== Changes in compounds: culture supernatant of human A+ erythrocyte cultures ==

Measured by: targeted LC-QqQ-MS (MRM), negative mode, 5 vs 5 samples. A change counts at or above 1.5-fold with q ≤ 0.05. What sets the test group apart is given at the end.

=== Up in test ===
compound,fold change,consistent replicates,q
Guanine,56x,5/5,5e-07
Cytidine,55x,5/5,7e-07
Pyridoxal 5'-phosphate,36x,5/5,4e-08
Phenylpyruvic acid,28x,5/5,2e-07
Thymine,21x,5/5,0.002
UMP,17x,5/5,1e-08
IMP,10x,5/5,3e-08
Xanthine,10x,5/5,8e-09
2'-Deoxyuridine,8.7x,5/5,2e-05
4-Hydroxyphenylpyruvic acid,5.9x,5/5,1e-07
Orotic acid,4.7x,5/5,5e-07
Nicotinic acid,3.4x,5/5,0.0003
3-Methylglutaric acid,3x,5/5,2e-06
Uridine,2.4x,5/5,0.02
Glutathione disulfide,2.2x,5/5,0.0002

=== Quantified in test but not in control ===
metabolite,replicates detected
2'-Deoxyadenosine 5'-monophosphate,5/5
Deoxycytidine,5/5
Thymidine,5/5
Sphinganine,4/5
2'-Deoxycytidine 5'-diphosphate,5/5

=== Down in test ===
metabolite,fold change,consistent replicates,q
Dihydroorotic acid,310x,2/2,3e-07
Mannose or Sorbose,110x,3/3,9e-07
myo-Inositol,44x,5/5,2e-10
Pentose,26x,3/3,0.0002
4-Pyridoxic acid,9.4x,5/5,1e-08
Ribitol or Arabitol or Xylitol,7.6x,2/2,0.002
Cyclic AMP,7.5x,5/5,0.002
Kynurenine,6.4x,5/5,6e-06
Indole-3-acetic acid,3.3x,5/5,7e-07

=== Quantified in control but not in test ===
metabolite,replicates detected
TDP,5/5
Cellobiose or Maltose,4/5

What differed: Babesia divergens infection vs uninfected. Babesia divergens was grown in human erythrocytes to about 40% parasitemia. Uninfected erythrocytes were cultured in parallel in the same RPMI medium with human serum. Supernatants from both were compared by targeted LC-MS/MS. Differences reflect nutrients taken up and products released by the infected cultures, including contents set free when parasites lyse their host cells on egress.

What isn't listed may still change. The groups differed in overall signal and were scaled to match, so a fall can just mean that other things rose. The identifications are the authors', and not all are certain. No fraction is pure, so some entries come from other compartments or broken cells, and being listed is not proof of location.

Many nucleobases, nucleosides and nucleotides, such as guanine, cytidine, thymine, UMP and IMP, are higher in infected-culture medium, though cyclic AMP and TDP are lower. Mannose or sorbose, myo-inositol, pentoses and dihydroorotic acid are much lower, consistent with uptake by the infected cells. Some of the released material may come from lysed host cells and not from active export.